Title: PI 34:3

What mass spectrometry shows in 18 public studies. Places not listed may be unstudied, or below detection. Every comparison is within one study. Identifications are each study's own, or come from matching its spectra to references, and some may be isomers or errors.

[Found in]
  head (Drosophila melanogaster); 2 studies
  liver (Mus musculus); 2 studies
  skeletal muscle (Mus musculus); 2 studies
  blood serum (Mus musculus); 2 studies
  eggs (Aedes albopictus); 1 study
  bulb (Allium sativum); 1 study
  shoot (Arabidopsis thaliana); 1 study
  leaf (Arabidopsis thaliana); 1 study
  root (Arabidopsis thaliana); 1 study
  fruit (Fragaria x ananassa); 1 study
  HEK293 cells (Homo sapiens); 1 study
  BT-549 cells (Homo sapiens); 1 study
  BE(1)N cells (Homo sapiens); 1 study
  BE(2) cells (Homo sapiens); 1 study
  CHLA-122 cells (Homo sapiens); 1 study
  CHLA-136 cells (Homo sapiens); 1 study
  CHLA-15 cells (Homo sapiens); 1 study
  CHLA-20 cells (Homo sapiens); 1 study
  COG-N-144 cells (Homo sapiens); 1 study
  COG-N-145 cells (Homo sapiens); 1 study
  hepatocytes (Homo sapiens); 1 study
  leaf (Lactuca sativa); 1 study
  fruit (Malus domestica); 1 study
  ear skin (Mus musculus); 1 study
  small intestine (Mus musculus); 1 study
  testis (Mus musculus); 1 study
  epididymal adipose tissue (Mus musculus); 1 study
  cerebral cortex (Mus musculus); 1 study
  basal ganglia (Mus musculus); 1 study
  cerebellum (Mus musculus); 1 study
  hippocampus (Mus musculus); 1 study
  hypothalamus (Mus musculus); 1 study
  medulla (Mus musculus); 1 study
  midbrain (Mus musculus); 1 study
  olfactory bulb (Mus musculus); 1 study
  pons (Mus musculus); 1 study
  thalamus (Mus musculus); 1 study
  CH12 cells (Mus musculus); 1 study
  Neuro2A cells (Mus musculus); 1 study
  white adipose tissue (Mus musculus); 1 study
  leaf (Ocimum basilicum); 1 study
  fruit (Solanum lycopersicum); 1 study
  cultured cells (Trypanosoma brucei brucei); 1 study

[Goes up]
  deoxycholic acid in drinking water vs plain water, both on chow diet, in serum of adult male C57BL/6 mice: 1.6-fold (n=11)
  deoxycholic acid in drinking water vs plain water, both on high-fat diet, in serum of adult male C57BL/6 mice: 1.5-fold (n=11)
  eleostearic acid (25 µM, 8 h) vs vehicle, both with non-targeting siRNA, in human BT-549 breast cancer cells: 3.7-fold (n=3)
  eleostearic acid (25 µM, 8 h) vs vehicle, both with ACSL1 siRNA, in human BT-549 breast cancer cells: 3.8-fold (n=3)
  Fads2 knockout vs wild type, in ear skin of 8-10 week old male C57BL/6J mice: 1.8-fold (n=3)
  Fads2 knockout vs wild type, in liver of 8-10 week old male C57BL/6J mice: 1.7-fold (n=3)

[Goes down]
  high-fat diet vs chow diet, both with plain water, in serum of adult male C57BL/6 mice: 2.3-fold (n=11)
  16 weeks vs 3 weeks old, in cerebellum of male and female C57BL/6NCrl mice: 28-fold (n=16)
  16 weeks vs 3 weeks old, in cerebral cortex of male and female C57BL/6NCrl mice: 3.9-fold (n=16)
  fatty acid-enriched medium vs untreated, in cultured primary human hepatocytes: 2.7-fold (n=4)
  aged (112 weeks) vs young (8 weeks), in liver of male C57BL/6J mice: 1.8-fold (n=5)
  Fads2 knockout vs wild type, in testis of 8-10 week old male C57BL/6J mice: 2.9-fold (n=3)